**Escherichia coli bcsZ Endoglucanase**

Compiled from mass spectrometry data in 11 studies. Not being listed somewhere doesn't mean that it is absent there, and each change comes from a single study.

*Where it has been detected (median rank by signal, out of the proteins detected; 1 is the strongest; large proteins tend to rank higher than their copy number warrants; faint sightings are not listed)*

biofilm  #1000 of 2500 (1 study)
cultured cells  #1100 of 2100 (7 studies, 610 to 1400)
cultured cells (Escherichia coli with Escherichia virus T7)  #1400 of 2700 (1 study)

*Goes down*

exponential phase vs lag phase, in Escherichia coli K-12 DH5α cells grown in M9LB medium: 1.4x (n=3)
nitroxoline-resistant mutant M7 vs wild type, in Escherichia coli ATCC 25922 grown to early stationary phase in Mueller-Hinton broth: 1.8x (n=4)

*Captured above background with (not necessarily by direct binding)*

DXPS-ABP 1 adduct pull-down vs biotin control, in pull-downs from Escherichia coli MG1655 lysate with immobilized DXPS-ABP 1 adducts: 5.6x (n=3, technical repeats)